**Homeobox protein Hox-A13 (HOXA13) in Homo sapiens**

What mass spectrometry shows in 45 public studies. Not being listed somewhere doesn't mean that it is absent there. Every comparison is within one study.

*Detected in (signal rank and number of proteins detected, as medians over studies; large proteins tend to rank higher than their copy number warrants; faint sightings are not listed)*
Flp-In T-REx 293 cells	rank 3900 of 8300 (1 study)
THP-1 cells	rank 3400 of 6100 (3 studies, 1900 to 4000)
OCI-AML3 cells	rank 3300 of 5100 (2 studies, 2300 to 4200)
HEK293 cells	rank 3900 of 7000 (7 studies, 2700 to 6100)
HEK293 Flp-In cells	rank 4600 of 8400 (1 study)
HAP1 cells	rank 4400 of 7600 (3 studies, 3800 to 5100)
DLD-1 cells	rank 4700 of 8100 (2 studies, 3400 to 6000)
PC-3 cells	rank 4800 of 8300 (2 studies, 4500 to 5100)
KM12 cells	rank 4400 of 6700 (1 study)
Flp-In 293 cells	rank 4900 of 7700 (1 study)
T-REx-293 cells	rank 5400 of 8900 (1 study)
HEK293T cells	rank 4900 of 7100 (5 studies, 3400 to 5700)
U937 cells	rank 5000 of 7300 (1 study)
HT-29 cells	rank 6200 of 9400 (2 studies, 5800 to 6500)
LS180 cells	rank 6900 of 11000 (1 study)

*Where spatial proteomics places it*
nucleoplasm	HEK293 cells
nucleus	HEK293 cells

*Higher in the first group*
chronic heat stress 39 °C for 1 day vs 37 °C, wild type, in human HEK293T cells: 2.1-fold (n=3)
chronic heat stress 39 °C for 4 days vs 37 °C, wild type, in human HEK293T cells: 1.6-fold (n=3)
chronic heat stress 39 °C for 1 day vs 37 °C, Hsp90α knockout, in human HEK293T cells: 1.6-fold (n=3)
cPDS vs untreated, in human HEK293T cells: 1.6-fold (n=5)
MG132 (from 2 h after infection) vs no MG132, in vaccinia virus infection at 12 h, in human HFFF-TERT fibroblasts: 2-fold (n=3)

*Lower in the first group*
KRAS G12D vs wild-type KRAS expression, in human HEK293 Flp-In T-REx cells with tetracycline-induced KRAS-APEX2 fusion: 1.7-fold (n=3)
KRAS G13D vs wild-type KRAS expression, in human HEK293 Flp-In T-REx cells with tetracycline-induced KRAS-APEX2 fusion: 2.1-fold (n=3)
COX6B1 knockout vs wild type, in human HEK293 cells: 2.2-fold (n=3)
ATP5F1B knockout vs wild type, in human HEK293 cells: quantified only in Wild type (n=3)
SDHA knockout vs control, in human HEK293 cells: 3.3-fold (n=3)
doxycycline-induced SPG7 E409Q vs uninduced (DMSO), in human HEK cells with inducible His-tagged SPG7: 2-fold (n=5)
miR-34a vs negative control siRNA, in human HEK293T cells: 1.5-fold (n=5)
abasic-modified miR-34a vs negative control siRNA, in human HEK293T cells: 1.4-fold (n=5)
vaccinia virus 12 h vs 18 h mock, in human HFFF-TERT fibroblasts: 1.7-fold (n=3)
vaccinia virus 18 h vs 18 h mock, in human HFFF-TERT fibroblasts: 1.9-fold (n=3)
compound T (48 h) vs DMSO, in human PC3 cells: 3.9-fold (n=3)
β-boswellic acid (50 µM, 48 h) vs untreated, in human PC-3 prostate cancer cells: 1.8-fold (n=3)
hypoxia vs normoxia, both at pH 6.4, in human SW1222 colorectal cancer cells: 2-fold (n=3)
acidic pH 6.4 vs pH 7.4, both in hypoxia, in human SW1222 colorectal cancer cells: 2-fold (n=3)

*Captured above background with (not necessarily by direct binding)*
eGFP-FAN1 pull-down vs parental cells without GFP-FAN1, in GFP-Trap pull-downs from nuclear-enriched extracts of human HEK293 Flp-In T-REx cells: quantified only in eGFP-FAN1 bait (n=4)
MAFG miniTurbo pull-down (DMSO) vs NLS-miniTurbo control, in streptavidin pull-downs of biotinylated proteins from human HEK293T cells expressing miniTurbo fusions: quantified only in MAFG DMSO (n=2)
C/EBPα p42-BirA vs BirA alone, in neutravidin pull-downs of biotinylated proteins from human NB4 cells expressing BirA ligase: quantified only in p42-BirA (n=8)
C/EBPα p30-BirA vs BirA alone, in neutravidin pull-downs of biotinylated proteins from human NB4 cells expressing BirA ligase: quantified only in p30-BirA (n=4)
EZH2 ProtA-TurboID vs IgG control, after DMSO, in human NCI-H69 small cell lung cancer cells: 2.5-fold (n=3)
SUMO2/3 pull-down vs IgG control pull-down, vehicle-treated, in RIME chromatin pull-downs from human VCaP cells: quantified only in SUMO DMSO vehicle (n=3)
AR pull-down vs normal rabbit serum control pull-down, both with DHT for 2 h, in RIME chromatin pull-downs from human VCaP cells: quantified only in AR DMSO DHT (n=3)

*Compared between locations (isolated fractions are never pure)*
nucleus vs cytoplasm in mock-infected cells, in Homo sapiens cultured cells: quantified only in mock nucleus (n=4)

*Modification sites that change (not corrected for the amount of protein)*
K345 acetylation (P31271): HDAC3 knockout with catalytically inactive HDAC3 vs wild type, in human HAP1 cells: 1.5-fold lower (n=3)